Nop2 Nucleolar protein 1 in Rattus norvegicus [D4ACW1]

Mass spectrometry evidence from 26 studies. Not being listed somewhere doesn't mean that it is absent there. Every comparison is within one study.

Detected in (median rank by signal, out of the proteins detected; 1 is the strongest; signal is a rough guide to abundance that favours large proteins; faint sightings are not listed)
- R28 cells; rank 100 of 4200 (1 study)
- heart primordium; rank 400 of 7200 (1 study)
- primitive heart tube; rank 560 of 7100 (1 study)
- RCS cells; rank 500 of 3400 (1 study)
- INS-1 cells; rank 730 of 5000 (1 study)
- bone marrow mesenchymal stromal cells; rank 1500 of 7300 (1 study)
- astrocytes; rank 1100 of 3700 (1 study)
- NR8383 cells; rank 2000 of 6000 (1 study)
- atrial cardiomyocytes; rank 1700 of 4400 (1 study)
- cardiomyocytes; rank 2400 of 5500 (1 study)
- thymus; rank 2100 of 3800 (1 study)
- prostate; rank 2200 of 3900 (1 study)
- INS-1E cells; rank 3200 of 6300 (2 studies, 1400 to 5000)
- submandibular gland; rank 2900 of 4700 (1 study)
- Sertoli cells; rank 2800 of 4400 (1 study)
- kidney; rank 3900 of 7600 (2 studies, 2800 to 5000)
- testis; rank 3500 of 5600 (1 study)
- cortical neurons; rank 3200 of 4700 (1 study)
- heart; rank 4100 of 6700 (1 study)
- glomerulus; rank 4100 of 6200 (1 study)

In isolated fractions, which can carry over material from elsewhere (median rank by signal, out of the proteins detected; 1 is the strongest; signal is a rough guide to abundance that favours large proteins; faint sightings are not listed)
- INS-1E cells, nucleus; rank 1500 of 9300 (1 study)

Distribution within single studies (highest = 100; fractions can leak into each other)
- fractions of INS-1E cells: nucleus 100, membranes 14, whole 10, cytoplasm 1

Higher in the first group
- colonic epithelial cells isolated from male Wistar Munich rats; bile acid diet (1% w/w, 10 days) vs control diet: 1.4-fold (n=5)
- lung tissue of rats; 24 h after oleic acid vs before treatment: 1.7-fold (n=3)
- neonatal rat ventricular myocytes in culture; Tbx18 transduction vs GFP transduction: 1.5-fold (n=5)

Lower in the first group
- membrane-enriched fraction of rat L6 myoblast cell line differentiated into myotubes; 3 days of differentiation vs undifferentiated myoblasts: 1.3-fold (n=3)
- membrane-enriched fraction of rat L6 myoblast cell line differentiated into myotubes; 7-day myotubes vs undifferentiated myoblasts: 1.6-fold (n=3)

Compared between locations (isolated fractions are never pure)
- Rattus norvegicus INS-1E cells; cytoplasm vs total lysate: 16-fold lower (n=3)
- Rattus norvegicus INS-1E cells; nucleus vs total lysate: 8.7-fold higher (n=3)

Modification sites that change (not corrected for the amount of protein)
- S742 phosphorylation (D4ACW1): rat cardiac cells in an in vitro model of myocardial hypertrophy and fibrosis; myocardial hypertrophy and fibrosis model vs control: 1.8-fold higher (n=3)